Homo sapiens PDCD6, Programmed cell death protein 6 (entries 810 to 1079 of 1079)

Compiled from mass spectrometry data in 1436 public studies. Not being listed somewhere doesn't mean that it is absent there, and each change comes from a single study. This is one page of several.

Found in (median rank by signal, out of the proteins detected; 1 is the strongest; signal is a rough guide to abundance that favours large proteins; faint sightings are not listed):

- MD55A3 cells; no. 3900 of 7700 (1 study)
- HFFF-TERT fibroblasts (Homo sapiens with Vaccinia virus); no. 3700 of 6900 (2 studies, 3000 to 4500)
- fibroblasts (Homo sapiens with human cytomegalovirus); no. 3700 of 6600 (1 study)
- SK-N-SH cells (Homo sapiens with Severe acute respiratory syndrome coronavirus 2); no. 3200 of 4600 (1 study)
- HFFF-TERT fibroblasts (Homo sapiens with Human betaherpesvirus 5); no. 3900 of 7000 (2 studies, 3000 to 4800)
- bladder cancer cell lines; no. 3300 of 4900 (1 study)
- embryoid bodies; no. 4000 of 7200 (1 study)
- K029A cells; no. 3900 of 6600 (1 study)
- retinal pigment epithelium; no. 4100 of 7100 (1 study)
- fibroblasts (Homo sapiens with Murine respirovirus); no. 4200 of 7300 (1 study)
- HaCaT cells (Homo sapiens with Human alphaherpesvirus 1); no. 4100 of 6600 (1 study)
- KBM-7 cells; no. 4500 of 7500 (1 study)
- mammary xenograft tumor (Homo sapiens with Mus musculus); no. 5200 of 8100 (1 study)

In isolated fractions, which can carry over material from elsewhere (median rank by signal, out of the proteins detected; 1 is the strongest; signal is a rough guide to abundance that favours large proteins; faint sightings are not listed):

- HUVEC, extracellular vesicles (Homo sapiens with Zika virus); no. 4 of 660 (1 study)
- MT-2 cells, extracellular vesicles (Homo sapiens with human T-lymphotropic virus 1); no. 22 of 570 (1 study)
- LAPC-4 cells, extracellular vesicles; no. 100 of 5600 (1 study)
- LoVo cells, extracellular vesicles; no. 87 of 2000 (1 study)
- C91/PL cells, virions (Homo sapiens with Human T-lymphotropic virus 1); no. 91 of 2100 (1 study)
- DOK cells, migrasomes; no. 110 of 2300 (1 study)
- ARPE-19 cells, extracellular vesicles; no. 110 of 1700 (1 study)
- HT-29 cells, extracellular vesicles; no. 130 of 2300 (1 study)
- OMM2.5 cells, extracellular vesicles; no. 110 of 1600 (1 study)
- amniotic fluid, extracellular vesicles; no. 170 of 3400 (3 studies, 97 to 180)
- A3.01 cells, extracellular vesicles; no. 88 of 770 (1 study)
- PLB-985 cells, extracellular vesicles (Homo sapiens with Aspergillus fumigatus); no. 120 of 1500 (1 study)
- brain microvascular endothelial cells, extracellular vesicles (Homo sapiens with Escherichia coli); no. 120 of 1200 (1 study)
- PLB-985 cells, extracellular vesicles; no. 140 of 1500 (1 study)
- P493-6 cells, membranes; no. 190 of 2700 (1 study)
- LNCaP cells, extracellular vesicles; no. 240 of 3800 (1 study)
- HIPEC cells, extracellular vesicles; no. 190 of 2200 (1 study)
- cerebrospinal fluid, extracellular vesicles; no. 90 of 470 (1 study)
- MCF10A cells, extracellular vesicles; no. 170 of 1500 (2 studies, 100 to 240)
- AGS cells, extracellular vesicles (Homo sapiens with Helicobacter pylori); no. 180 of 1600 (1 study)
- endothelial cells, extracellular vesicles; no. 150 of 1100 (1 study)
- HIPEC cells, extracellular vesicles (Homo sapiens with Human betaherpesvirus 5); no. 210 of 2300 (1 study)
- SK-MEL-147 cells, extracellular vesicles; no. 110 of 500 (1 study)
- KE-37 cells, centrosomes; no. 270 of 3000 (1 study)
- PANC-1 cells, extracellular vesicles; no. 250 of 2500 (1 study)
- rhabdomyosarcoma cells, membranes; no. 360 of 4500 (1 study)
- Capan-2 cells, culture medium; no. 130 of 560 (1 study)
- SK-OV-3 cells, extracellular vesicles; no. 190 of 1200 (1 study)
- AGS cells, extracellular vesicles; no. 220 of 1400 (1 study)
- MDA-MB-231 cells, extracellular vesicles; no. 220 of 1500 (2 studies, 66 to 380)
- brain microvascular endothelial cells, extracellular vesicles; no. 240 of 1500 (1 study)
- SHEP21N cells, membranes; no. 350 of 3200 (1 study)
- glioma cells, extracellular vesicles; no. 200 of 980 (1 study)
- urine, extracellular vesicles; no. 230 of 1100 (9 studies, middle half 200 to 260)
- AC16 cells, extracellular vesicles; no. 310 of 2000 (1 study)
- SH-SY5Y cells, extracellular neuromelanin-like granules; no. 300 of 1900 (1 study)
- stem cells from human exfoliated deciduous teeth, culture medium; no. 330 of 2100 (1 study)
- brain white matter, myelin; no. 490 of 4600 (1 study)
- HEK293 cells, extracellular vesicles; no. 210 of 770 (1 study)
- ASC52telo cells, extracellular vesicles; no. 500 of 3700 (1 study)
- PC-3 cells, extracellular vesicles; no. 390 of 2100 (2 studies, 110 to 680)
- regulatory T cells, extracellular vesicles; no. 250 of 840 (1 study)
- naive pluripotent stem cells, chromatin; no. 650 of 5600 (1 study)
- engineered vascular tissue, soluble extract; no. 780 of 8100 (1 study)
- RL95-2 cells, extracellular vesicles; no. 330 of 1400 (1 study)
- RT4 cells, amyloid fraction; no. 320 of 1300 (1 study)
- BEAS-2B cells, cytoplasm; no. 550 of 3800 (1 study)
- NCI-H358 cells in decellularized lung scaffold, extracellular matrix extract (Homo sapiens with Rattus norvegicus); no. 490 of 3000 (1 study)
- cardiac progenitor cells, extracellular vesicles; no. 290 of 1100 (1 study)
- NGP cells, plasma membrane; no. 680 of 5500 (1 study)
- Caco-2 cells, extracellular vesicles; no. 380 of 1700 (1 study)
- HCT116 cells, extracellular vesicles; no. 330 of 1200 (2 studies, 180 to 480)
- IMR-90 cells, insoluble fraction; no. 800 of 7300 (1 study)
- LoVo cells, culture medium; no. 450 of 2100 (1 study)
- K562 cells, extracellular vesicles; no. 340 of 1200 (1 study)
- cerebral cortex, microvessels; no. 770 of 6100 (1 study)
- NLF cells, plasma membrane; no. 670 of 4300 (1 study)
- MRC-5 cells, membranes; no. 540 of 2800 (1 study)
- appendix, lysosome-enriched fraction; no. 480 of 2100 (1 study)
- neuroblastoma xenograft, plasma membrane; no. 700 of 4400 (1 study)
- SW480 cells, culture medium; no. 750 of 5100 (1 study)
- angular gyrus, Sarkosyl-soluble fraction; no. 690 of 4000 (1 study)
- ascites, extracellular vesicles; no. 420 of 1500 (1 study)
- myoblasts, membranes; no. 600 of 3000 (1 study)
- HEK293T cells, extracellular vesicles; no. 510 of 2100 (3 studies, 480 to 570)
- THP-1 macrophages, lipid droplets; no. 440 of 1600 (1 study)
- BLaER1 cells, chromatin; no. 770 of 4800 (1 study)
- NB-EBC1 cells, plasma membrane; no. 800 of 5000 (1 study)
- MIA PaCa-2 cells, membranes; no. 540 of 2300 (1 study)
- blood plasma, depleted of abundant proteins; no. 700 of 3500 (2 studies, 640 to 760)
- HCT116 cells, membranes; no. 730 of 3800 (1 study)
- MOLM-14 cells, extracellular vesicles; no. 640 of 2800 (1 study)
- lung, soluble fraction; no. 600 of 2300 (1 study)
- IMR-5 cells, plasma membrane; no. 860 of 4500 (1 study)
- trophectoderm stem cells, extracellular vesicles; no. 610 of 2300 (1 study)
- HEK293F cells, cytosol; no. 710 of 2900 (1 study)
- fetal cortex cerebroids, soluble ECM fraction; no. 700 of 2800 (1 study)
- angular gyrus, sarkosyl-insoluble fraction; no. 850 of 4000 (1 study)
- SK-N-BE(2)-C cells, plasma membrane; no. 950 of 4900 (1 study)
- SK-N-AS cells, plasma membrane; no. 900 of 4400 (1 study)
- U2OS cells, mitochondria-enriched membranes; no. 840 of 3900 (1 study)
- HEK293F cells, cytoplasm; no. 1000 of 5700 (1 study)
- HT-29 cells, culture medium; no. 640 of 2200 (1 study)
- HEK293 cells, mitochondria; no. 1100 of 6900 (3 studies, 810 to 1800)
- HCT116 cells, nucleus; no. 840 of 3700 (2 studies, 480 to 1200)
- HEK293 cells, cytosol; no. 820 of 3500 (1 study)
- glomerulus, cellular fraction; no. 660 of 2300 (1 study)
- fetal cortex cerebroids, insoluble extracellular matrix fraction; no. 720 of 2500 (1 study)
- AMO-1 cells, cell surface; no. 800 of 3000 (2 studies, 760 to 840)
- HEK293 cells, exported nanoparticle-condensate complexes; no. 740 of 2500 (1 study)
- IMR-90 cells, soluble fraction; no. 1300 of 7100 (1 study)
- NBL-S cells, plasma membrane; no. 1100 of 4800 (1 study)
- virions (Human betaherpesvirus 5 with Homo sapiens); no. 800 of 2800 (1 study)
- iPSC-derived astrocytes, extracellular vesicles; no. 920 of 3600 (1 study)
- HEK293F cells, nucleus; no. 1100 of 5100 (1 study)
- MDA-MB-231 cells, cytosol; no. 1000 of 4200 (1 study)
- foreskin fibroblasts, cytoplasm; no. 1200 of 5900 (1 study)
- retina, RIPA buffer extract; no. 1100 of 4600 (1 study)
- iPSC-derived astrocytes, extracellular vesicles (Homo sapiens with JC polyomavirus); no. 990 of 3600 (1 study)
- colorectal cancer organoids, culture medium; no. 1000 of 3700 (1 study)
- white matter, extracellular vesicles; no. 1000 of 3500 (1 study)
- SH-SY5Y cells, plasma membrane; no. 1200 of 4600 (1 study)
- bronchial epithelial cells, mucus; no. 1100 of 4000 (1 study)
- engineered vascular tissue, ECM-enriched extract (guanidine); no. 1600 of 7800 (1 study)
- Jurkat cells, extracellular vesicles; no. 1300 of 4600 (1 study)
- metastatic melanoma tissue, extracellular vesicles; no. 1600 of 6000 (1 study)

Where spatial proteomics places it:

- cytosol; U2OS cells, Flp-In 293 cells, HEK293 cells, SGBS adipocytes, iPSC-CMs, CFBE41o- cells, A549 cells

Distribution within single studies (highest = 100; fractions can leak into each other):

- HBMEC/ciB cells plasma membrane 100, HBMEC/ciB cells crude membranes 62, hCMEC/D3 cells plasma membrane 59, hCMEC/D3 cells crude membranes 40
- HCC70 cells 100, SK-BR-3 cells 63, HCC1937 cells 63, HCC1954 cells 59, down to LCC2 cells 44
- A-498 cells 100, Caki-1 cells 55, Caki-2 cells 48, ECRF24 cells 48, down to ACHN cells 47
- OCI-AML3 cells 100, HL-60 cells 67, NB4 cells 58, ME-1 cells 55, down to HEL92.1.7 cells 24
- G-361 cells 100, A375 cells 99, SK-MEL-1 cells 66, SK-MEL-3 cells 65, down to SH-4 cells 43
- KYSE-270 cells 100, COR-L24 cells 84, TT cells 64, SU.86.86 cells 28
- SK-BR-3 cells membranes 100, Caco-2 cells membranes 34, PNT2 cells membranes 22
- fractions of trophectoderm stem cells: extracellular vesicles 100, whole 21
- SNU-182 cells 100, PLC/PRF/5 cells 71, HuH-1 cells 70, HepG2 cells 53, down to Huh7 cells 21
- A431 cells 100, K562 cells 92, NCI-H2030 cells 87, MCF7 cells 85, down to LPS141 cells 32
- Panc 10.05 cells 100, PANC-1 cells 100, AsPC-1 cells 74, SW1990 cells 64, down to HPAC cells 48
- NCI-H1437 cells culture medium 100, NCI-H1975 cells culture medium 29, NCI-H23 cells culture medium 19
- astrocytes 100, GIN31 cells 35, GIN28 cells 31, GIN8 cells 23
- CaOV3 cells 100, OVSAHO cells 82, KURAMOCHI cells 70, ES-2 cells 50, down to IGROV1 cells 18
- fractions of MDA-MB-231 cells: small extracellular vesicles 100, large extracellular vesicles 44, motile vesicles 11, blebbisomes 10

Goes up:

- PeS-9 (4 µM, 48 h) vs DMSO vehicle, in human 22Rv1 prostate cancer cells: 2.1× (n=3)
- PRDX6 knockdown vs control siRNA, in human A549 lung carcinoma cells: 1.6× (n=3)
- PRDX6 knockdown vs control siRNA, both with 4 Gy ionizing radiation, in human A549 lung carcinoma cells: 1.5× (n=3)
- SARS-CoV-2 infection vs mock, in primary human brain astrocytes cultured from healthy cortical tissue: 1.4× (n=3)
- HIV-1 and SARS-CoV-2 co-infection vs mock, in primary human brain astrocytes cultured from healthy cortical tissue: 1.5× (n=3)
- RS-35d (20 µM, 24 h) vs DMSO vehicle, in human BxPC-3 pancreatic ductal adenocarcinoma cells: 2.2× (n=3)
- cortical organoids (IDMA medium) vs undifferentiated iPSCs, in 10-week cortical organoids differentiated from human induced pluripotent stem cells vs human induced pluripotent stem cells (UCLiOO017-A-1 line): 2.2× (n=3)
- cortical organoids (BrainPhys medium) vs undifferentiated iPSCs, in 10-week cortical organoids differentiated from human induced pluripotent stem cells vs human induced pluripotent stem cells (UCLiOO017-A-1 line): 1.6× (n=3)
- FBL knockdown vs scrambled control, 96 h, in cultured human cells: 1.4× (n=3)
- 30 days of differentiation vs undifferentiated stem cells, in human neocortex-derived neuroepithelial stem cell cultures: 1.5× (n=3)
- 60 days of differentiation vs undifferentiated stem cells, in human neocortex-derived neuroepithelial stem cell cultures: 1.8× (n=3)
- 90 days of differentiation vs undifferentiated stem cells, in human neocortex-derived neuroepithelial stem cell cultures: 1.6× (n=3)
- 120 days of differentiation vs undifferentiated stem cells, in human neocortex-derived neuroepithelial stem cell cultures: 2.4× (n=2)
- embryoid body differentiation vs undifferentiated stem cells, in embryoid bodies differentiated from human HS980 embryonic stem cells vs human HS980 embryonic stem cells: 1.3× (n=3)
- hypoxia (1% O2, 1 week) vs normoxia (21% O2), in human HEK293 wild-type cells: 1.7× (n=3)
- MG132 vs DMSO in cysteine-free medium, in human HEK293T cells: 1.9× (n=4)
- MLN4924 vs DMSO in cysteine-free medium, in human HEK293T cells: 1.6× (n=4)
- day 12 of HC3X differentiation vs day 0 undifferentiated, in human induced pluripotent stem cells undergoing hepatogenic differentiation: 1.5× (n=4)
- day 20 of HC3X differentiation vs day 0 undifferentiated, in human induced pluripotent stem cells undergoing hepatogenic differentiation: 1.6× (n=4)
- venetoclax-azacitidine resistant subline vs parental, in human HL-60 acute myeloid leukemia cells: 1.5× (n=4)
- PLD3 knockout vs wild type, in human HMC3 microglia cells: 1.8× (n=3)
- PSTK knockout vs wild type, both treated with BSO, in human HT-1080 cells: 1.5× (n=5)
- MERS-CoV infection (24 h) vs mock, in human Huh7 hepatoma cells: 1.6× (n=3)
- replicative senescent vs proliferative, both ATP-supplemented, in NP-40-insoluble fraction of human IMR90 lung fibroblasts: 1.5× (n=4)
- Inflachromene (5 days) vs untreated, in proliferative early-passage human IMR90 lung fibroblasts: 2.4× (n=3)
- induced hepatocytes vs iPSCs, both control, in induced hepatocytes differentiated from human iPSCs in culture vs human induced pluripotent stem cells: 1.6× (n=5)
- day 8 vs day 0 of neuronal differentiation, in H9 human embryonic stem cells differentiating into induced neurons by NGN2 induction: 1.3× (n=2)
- day 17 of differentiation vs day 0, in human induced pluripotent stem cells differentiated into keratinocytes in culture: 1.6× (n=5)
- day 1 vs day 0 of doxycycline-induced NGN3 differentiation, in human NGN3-inducible iPSC-derived neurons (NGN3m line) differentiated in culture: quantified only in Day 1 (n=3)
- day 3 vs day 0 of doxycycline-induced NGN3 differentiation, in human NGN3-inducible iPSC-derived neurons (NGN3m line) differentiated in culture: quantified only in Day 3 (n=3)
- day 5 vs day 0 of doxycycline-induced NGN3 differentiation, in human NGN3-inducible iPSC-derived neurons (NGN3m line) differentiated in culture: quantified only in Day 5 (n=3)
- chronic BRAF-inhibitor resistant vs parental, both DMSO-treated, in human K029A melanoma cells: 1.3× (n=3)
- MYLIP knockdown vs non-targeting control, in lysosomes isolated by Lyso-IP from human K562 CRISPRi cells (total lysosomal extract): 2.3× (n=3)
- ATP6V1E1 knockdown vs non-targeting control, in lysosomes isolated by Lyso-IP from human K562 CRISPRi cells (total lysosomal extract): 1.6× (n=3)
- diabetic kidney disease vs non-diseased kidney, in formalin-fixed paraffin-embedded kidney explant tissue from humans: 2× (n=5)
- tamoxifen-resistant (TAMR) vs parental, both serum-starved and unstimulated, in human MCF7 breast cancer cells: 1.7× (n=3)
- tamoxifen-resistant (TAMR) cells with 4-hydroxytamoxifen vs parental cells in normal medium, in human MCF7 breast cancer cells: 1.6× (n=3)
- palbociclib (7 days) vs DMSO, serum-free medium for the last 24 h, in human MDA-MB-231 breast cancer cells: 1.3× (n=3)
- formalin-fixed paraffin-embedded vs fresh frozen preservation, in WHO grade I meningioma tumour tissue from patients: 4.2× (n=8)
- doxycycline-induced EWSR1-FLI1 knockdown vs untreated, in human MHH-ES-1 Ewing sarcoma cells with doxycycline-inducible EWSR1-FLI1 shRNA: 1.6× (n=3)
- interleukin-4 (M2a polarisation) vs M-CSF-only control, in surface proteins of human monocyte-derived macrophages differentiated in culture from CD14+ blood monocytes: 2.1× (n=2)
- day 21 neural stem cells vs day 0 iPSCs, in 3D neural stem cell spheroids derived from human SBAD2 iPSCs by neural induction vs human SBAD2 induced pluripotent stem cells: 2× (n=5)
- radioresistant OE33R vs parental radiosensitive OE33P, in human OE33 oesophageal adenocarcinoma cells: 2× (n=4)
- acinar cell carcinoma vs normal, in formalin-fixed paraffin-embedded pancreas tissue from people: 1.9× (n=9)
- pancreatoblastoma vs normal, in formalin-fixed paraffin-embedded pancreas tissue from people: 1.5× (n=9)
- PC3 prostate cancer cells vs benign RWPE-1 cells, both in MEM, in human PC3 prostate cancer cells vs human RWPE-1 benign prostate epithelial cells: 1.6× (n=3)
- ZNF217 knockout vs wild type, in human RC-K8 lymphoma cell clones: 1.4× (n=4)
- day 8 vs day 0 of neuronal induction, 2D culture, in human ReNcell neural stem cells differentiated into neurons: 1.6× (n=2)
- day 18 vs day 0 of neuronal induction, 2D culture, in human ReNcell neural stem cells differentiated into neurons: 1.5× (n=2)
- differentiation for 10 days vs undifferentiated, wild type, in human SH-SY5Y neuroblastoma cells: 1.9× (n=3)
- early-onset Alzheimer's disease vs age-matched cognitively unimpaired younger controls, in post-mortem middle temporal lobe grey matter from human donors: 1.7× (n=11)
- PMA-differentiated M0 macrophages vs undifferentiated THP-1 monocytes, in PMA-differentiated human THP-1 macrophages vs human THP-1 cells: 2× (n=3)
- temozolomide for 6 days vs untreated, in human U251 glioblastoma cells under continuous temozolomide treatment: 1.9× (n=5)

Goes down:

- thalidomide-degrader-resistant vs parental, in human A1847 ovarian cancer cells: 1.9× (n=4)
- EBV infection (2 days) vs uninfected, in primary B cells isolated from human peripheral blood and cultured: 1.3× (n=3)
- EBV infection (4 days) vs uninfected, in primary B cells isolated from human peripheral blood and cultured: 1.5× (n=3)
- EBV infection (7 days) vs uninfected, in primary B cells isolated from human peripheral blood and cultured: 1.5× (n=3)
- EBV infection (28 days) vs uninfected, in primary B cells isolated from human peripheral blood and cultured: 1.5× (n=3)
- colon tumour vs non-tumour mucosa, in extracellular vesicles isolated from the interstitium of human colon tissue: 2× (n=10)
- rosiglitazone vs solvent control, in adipocytes differentiated in culture from stromal vascular fraction cells of human subcutaneous adipose tissue: 1.5× (n=7)
- 25 µM mitragynine (24 h) vs DMSO vehicle, in human HT-29 colorectal adenocarcinoma cells: 1.7× (n=5)
- 50 µM mitragynine (24 h) vs DMSO vehicle, in human HT-29 colorectal adenocarcinoma cells: 1.7× (n=5)
- iPSC 201B7 vs parental dermal fibroblasts, in human induced pluripotent stem cells 201B7 vs human dermal fibroblasts HDF1388 in culture: 1.8× (n=3)
- JC polyomavirus infection (day 14) vs mock infection, in small extracellular vesicles from the supernatant of human iPSC-derived astrocytes: 1.5× (n=4)
- JC polyomavirus infection (day 21) vs mock infection, in small extracellular vesicles from the supernatant of human iPSC-derived astrocytes: 1.6× (n=4)
- day 13 of differentiation vs day 0 iPSCs, in human Ff-I01 iPSCs differentiated into hepatocyte-like cells in 2D culture: 1.3× (n=3)
- day 17 of differentiation vs day 0 iPSCs, in human Ff-I01 iPSCs differentiated into hepatocyte-like cells in 2D culture: 2× (n=2)
- 100 nM crenolanib vs DMSO control, in extracellular vesicles secreted by human MOLM-14 acute myeloid leukemia cells: 1.3× (n=3)
- 10 nM crenolanib plus 50 nM HPI-1 vs DMSO control, in extracellular vesicles secreted by human MOLM-14 acute myeloid leukemia cells: 1.3× (n=3)
- 500 nM decitabine vs untreated, in human SKOV3-IP1 ovarian cancer cells: 1.9× (n=3)
- OPE mixture 1:20,000 vs vehicle, in human THP-1 macrophages: 1.3× (n=3)
- CPSF6 knockdown vs non-silencing control, both at 37 °C, in human U-2 OS osteosarcoma cells: 1.7× (n=4)
- CPSF6 knockdown vs non-silencing control, both at 39 °C, in human U-2 OS osteosarcoma cells: 1.9× (n=4)
- CKD stage 5 vs healthy controls, in urine of adult people: 4.8× (n=6)
- CKD stage 5 vs CKD stage 1, in urine of adult people: 3.6× (n=9)
- reconditioning with whole blood vs decellularized, in tissue-engineered human veins: 2× (n=15)

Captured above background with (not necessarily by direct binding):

- p62 pull-down vs IgG control, untreated cells, in anti-p62 immunoprecipitates from human A549 cells vs IgG control immunoprecipitates from human A549 cells: 4× (n=4)
- extracellular vesicles vs conditioned medium, in extracellular vesicles from primary human dermal fibroblasts cultured in serum-free medium vs conditioned medium of primary human dermal fibroblasts cultured in serum-free medium: quantified only in DF vesicles (n=3)
- x-alk-IAA probe with UV vs DMSO vehicle, in neutravidin pull-downs of clicked probe-labeled proteins from human epithelial cancer cells: quantified only in x-alk-IAA UV (n=4)
- GRA35-HA pull-down vs untagged control pull-down, in anti-HA pull-downs from human foreskin fibroblasts infected with Toxoplasma gondii: 41× (n=4)
- RBM42-APEX2 pull-down vs parental control without APEX2, both etoposide-treated, in streptavidin pull-downs of biotinylated nuclear proteins from human HCT116 cells: 3.9× (n=3)
- ubiquitin pull-down vs empty beads, in Strep-Tactin pull-downs from human HEK293T cell lysate: 5× (n=3)
- APEX2-SEC23B vs APEX2 alone, in parental cells, in human 293T cells expressing APEX2 alone or APEX2-tagged ER exit site components: quantified only in PAR SEC23B (n=4)
- APEX2-SEC24A vs APEX2 alone, in parental cells, in human 293T cells expressing APEX2 alone or APEX2-tagged ER exit site components: quantified only in PAR SEC24A (n=4)
- APEX2-SEC31A vs APEX2 alone, in parental cells, in human 293T cells expressing APEX2 alone or APEX2-tagged ER exit site components: quantified only in PAR SEC31A (n=4)
- TMEM192-3xHA vs TMEM192-2xFLAG IP, in parental cells, in lysosome immunoprecipitations from human 293T cells expressing tagged TMEM192: 4.5× (n=4)
- HA-NS1 (F103/M106, G184) pull-down vs untransfected control, in anti-HA pull-downs from human HEK293T cells: quantified only in NS1 FM/G (n=4)
- APEX-p62 pull-down vs APEX alone, in APEX proximity-labelling pull-downs from human HEK293T cells: 2.4× (n=5)
- TOMM22-FLAG pull-down vs empty vector pull-down, in anti-FLAG pull-downs from mitochondria of human HEK293T cells: 2.1× (n=4)
- APEX2-lamin A fusion vs free APEX2, in streptavidin pull-downs of biotinylated proteins from live human HEK293T cells expressing APEX2 constructs: 3.3× (n=4)
- VPS72 antibody IP vs GFP antibody IP, in native mononucleosome chromatin immunoprecipitates from human HEK293T cells: 4.9× (n=2)
- probe BG137 pull-down vs control beads, in streptavidin bead pull-downs from lysate of human INA-6 myeloma cells: 9.2× (n=3)
- anti-ER pull-down vs rabbit IgG, both Nutlin-treated, in RIME pull-downs from human MCF7 cells: 2.6× (n=4)
- DDR1 pY484 phosphopeptide pull-down vs blocked beads, in pull-downs from a mixed lysate of human Jurkat, MCF-7, MV4-11 and SK-N-BE2 cells: 3.7× (n=14, technical repeats)
- 673A-Ald probe pull-down vs DMSO no-probe control, in streptavidin pull-downs from human cells with doxycycline-induced NRAS Q61R expression after 14 days of senescence induction: 3.6× (n=4)
- surface-biotinylated capture vs control capture, hypoxia, in streptavidin pull-downs from patient-derived glioblastoma culture U3017MG: 5.7× (n=3)
- APEX2-CCNF biotinylation with biotin-phenol vs without biotin-phenol, in streptavidin pull-downs from human SH-SY5Y cells stably expressing myc-APEX2-CCNF: quantified only in with biotin-phenol (n=3)
- HA-FLAG-CCNF pull-down vs HA-FLAG-TBC1D7 pull-down, in anti-HA pull-downs from human SH-SY5Y cells stably expressing HA-FLAG-tagged proteins: 3.5× (n=3)
- G3BP1-APEX vs NES-APEX pull-down, both with DMSO and arsenate stress, in streptavidin pull-downs of APEX-biotinylated proteins from tetracycline-induced human U2OS cells under sodium arsenate stress: 2.6× (n=3)
- G3BP1-APEX vs NES-APEX pull-down, both with QUMA-1 and arsenate stress, in streptavidin pull-downs of APEX-biotinylated proteins from tetracycline-induced human U2OS cells under sodium arsenate stress: 3.2× (n=4)
- endocytosed biotinylated capture vs control capture, normoxia, in streptavidin pull-downs from human U87MG glioma cells: 3.3× (n=3)

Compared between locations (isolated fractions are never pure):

- adipocyte-fraction EVs vs stromal vascular fraction EVs, in Homo sapiens extracellular vesicles: 4.1× lower (n=11)
- EV-rich SEC fraction vs bulk protein SEC fraction, in Homo sapiens ascites: 9.2× higher (n=12)
- density fraction 7 (mitochondria-enriched EVs) vs fraction 4 (endo-lysosomal-enriched EVs), in extracellular vesicles isolated by density gradient from postmortem brain tissue of individuals with Alzheimer's disease: 2.3× higher (n=8)
- P2 subpopulation vs unfractionated bulk sEVs, in Homo sapiens cardiac progenitor cells extracellular vesicles: 4× higher (n=4)
- P1 vs P2 subpopulation, in small extracellular vesicles from human cardiac progenitor cell cultures, SEC-separated: 4.3× lower (n=4)
- P3 vs P2 subpopulation, in small extracellular vesicles from human cardiac progenitor cell cultures, SEC-separated: 3.8× lower (n=4)
- membrane/organelle fraction vs cytosol, resting cells, in Homo sapiens CD4+ T cells: 2.1× lower (n=3)
- nucleus vs cytoplasm in mock-infected cells, in Homo sapiens cultured cells: 1.5× higher (n=4)
- cultured fibroblasts vs cultured keratinocytes, in Homo sapiens: 2× lower (n=5)
- non-vesicular fraction vs small EVs, in conditioned medium of human DiFi colorectal cancer cells grown in a 3D hollow-fiber bioreactor: 4.1× lower (n=4)
- embryonic stem cells vs foreskin fibroblasts, in Homo sapiens: 1.6× lower (n=3)
- fibroblasts vs iPSCs, in Homo sapiens: 1.5× higher (n=3)
- foreskin fibroblasts vs H9 embryonic stem cells, in Homo sapiens: 1.3× higher (n=3)
- foreskin fibroblasts vs HS980 embryonic stem cells, in Homo sapiens: 1.3× higher (n=3)
- nuclear vs cytoplasmic fraction, mock-infected, in Homo sapiens foreskin fibroblasts: 6.8× lower (n=3)
- plasma membrane vs crude membrane in HBMEC/ciB cells, in Homo sapiens HBMEC/ciB cells: 1.5× higher (n=3)
- HBMEC/ciB vs hCMEC/D3 plasma membrane, in Homo sapiens plasma membrane: 1.6× higher (n=3)
- Huh-7 Lunet hepatoma cells vs HEK293 cells, in Homo sapiens: 1.9× lower (n=4)
- hiPS cells vs HEK293 cells, both carrying inducible KRAB-dCas9, in Homo sapiens: 3× lower (n=3)
- neurites vs somata, wild-type ZNF804A, in Homo sapiens iPSC-derived cortical neurons: 1.6× higher (n=5)
- 30,000 g pellet vs 10,000 g pellet, in extracellular vesicles from conditioned medium of human Jurkat cells: 2× higher (n=3)
- 100,000 g pellet vs 10,000 g pellet, in extracellular vesicles from conditioned medium of human Jurkat cells: 4.9× higher (n=3)
- KURAMOCHI vs NIHOVCAR3 cells, in Homo sapiens: 1.8× higher (n=6)
- MoVes vs small EVs, in extracellular vesicles from human MDA-MB-231 breast cancer cells: 8.3× lower (n=3)
- extracellular vesicle fraction vs soluble factor fraction, in serum-free conditioned medium of human MRC5 lung fibroblasts: 15× higher (n=5)
- nucleus vs whole cell input, in human neural stem cells: 1.6× lower (n=4)
- nucleus vs cytosol, in human neural stem cells: 1.5× lower (n=4)
- large EVs vs small EVs, both from non-demented controls, in Homo sapiens prefrontal cortex: 3× lower (n=3, technical repeats)
- skull vs pelvis, in Homo sapiens: 1.8× lower (n=15)
- small extracellular vesicles vs cell lysate, in human SW480 colorectal cancer cells: 3.7× higher (n=3)
- large extracellular vesicles vs cell lysate, in human SW480 colorectal cancer cells: 2.3× higher (n=3)
- small extracellular vesicles vs cell lysate, in human SW620 colorectal cancer cells: 2.5× higher (n=3)
- extracellular vesicles vs whole cell lysate, in Homo sapiens trophectoderm stem cells: 5× higher (n=6)